== Proteins co-purifying with NHSL3 isoform i2 from human MCF10A breast epithelial cells ==

NHSL3 is a Nance-Horan syndrome family protein that regulates single and collective cell migration, and its locus encodes several isoforms. Isoform i2 is a long form that carries binding sites for actin regulators such as MENA/VASP, IRSp53 and the WAVE complex subunit ABI1. Flag-GFP-tagged i2 was stably expressed in human MCF10A mammary epithelial cells and tandem-purified on anti-FLAG and then anti-GFP beads. The results were compared with purifications of Flag-GFP alone.

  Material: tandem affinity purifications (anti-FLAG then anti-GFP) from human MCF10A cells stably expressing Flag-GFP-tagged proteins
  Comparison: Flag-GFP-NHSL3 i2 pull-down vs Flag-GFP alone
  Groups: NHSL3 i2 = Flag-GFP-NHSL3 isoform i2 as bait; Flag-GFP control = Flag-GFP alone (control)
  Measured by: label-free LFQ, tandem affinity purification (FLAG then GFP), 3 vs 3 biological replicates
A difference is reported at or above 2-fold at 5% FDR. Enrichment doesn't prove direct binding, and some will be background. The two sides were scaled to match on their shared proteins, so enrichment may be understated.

Of 53 proteins tested, 39 were enriched.

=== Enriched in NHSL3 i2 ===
  EEF1A1/EEF1A1P5/EEF1A2, Elongation factor 1-alpha 1	9.9-fold, 3/3 agree, q=0.01

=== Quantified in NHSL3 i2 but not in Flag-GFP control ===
  NHSL3, NHS-like protein 3	3/3 replicates
  RPL27A, Large ribosomal subunit protein uL15	3/3 replicates
  RPL18, Large ribosomal subunit protein eL18	3/3 replicates
  RPL29, Large ribosomal subunit protein eL29	3/3 replicates
  RPS16, Small ribosomal subunit protein uS9	3/3 replicates
  BAIAP2, BAR/IMD domain-containing adapter protein 2	3/3 replicates
  RPL13, Large ribosomal subunit protein eL13	3/3 replicates
  FAU, Ubiquitin-like FUBI-ribosomal protein eS30 fusion protein	3/3 replicates
  RPL13A/RPL13AP3, Large ribosomal subunit protein uL13	3/3 replicates
  RPL27, Large ribosomal subunit protein eL27	3/3 replicates
  RPL23A, Large ribosomal subunit protein uL23	3/3 replicates
  RPL6, Large ribosomal subunit protein eL6	3/3 replicates
  RPL24, Large ribosomal subunit protein eL24	3/3 replicates
  RPL35, Large ribosomal subunit protein uL29	3/3 replicates
  RPS6, Small ribosomal subunit protein eS6	3/3 replicates
  RPL26L1/RPL26, Ribosomal protein uL24-like	3/3 replicates
  RPS4X, Small ribosomal subunit protein eS4, X isoform	3/3 replicates
  RPL4, Large ribosomal subunit protein uL4	3/3 replicates
  RPL11, Large ribosomal subunit protein uL5	3/3 replicates
  RPL14, Large ribosomal subunit protein eL14	3/3 replicates
  RPL7, Large ribosomal subunit protein uL30	3/3 replicates
  RPS14, Small ribosomal subunit protein uS11	3/3 replicates
  RPS3, Small ribosomal subunit protein uS3	3/3 replicates
  VASP, Vasodilator-stimulated phosphoprotein	3/3 replicates
  RPL10A, Large ribosomal subunit protein uL1	3/3 replicates
  RPL8, Large ribosomal subunit protein uL2	3/3 replicates
  RPS13, Small ribosomal subunit protein uS15	3/3 replicates
  RPS8, Small ribosomal subunit protein eS8	3/3 replicates
  RPL31, Large ribosomal subunit protein eL31	3/3 replicates
  RPL21, Large ribosomal subunit protein eL21	3/3 replicates
  RPL32, Large ribosomal subunit protein eL32	3/3 replicates
  ENAH, Protein enabled homolog	3/3 replicates
  RPS20, Small ribosomal subunit protein uS10	3/3 replicates
  NCL, Nucleolin	3/3 replicates
  H1-2/H1-4/H1-3, Histone H1.2	3/3 replicates
  CYFIP1, Cytoplasmic FMR1-interacting protein 1	3/3 replicates
  RPL18A, Large ribosomal subunit protein eL20	3/3 replicates
  RPS11, Small ribosomal subunit protein uS17	3/3 replicates

BAIAP2, which encodes IRSp53, a membrane-curvature adaptor that links to actin polymerisation, co-purifies with the bait. Most other enriched proteins are ribosomal subunits, which often appear in affinity purifications of overexpressed proteins.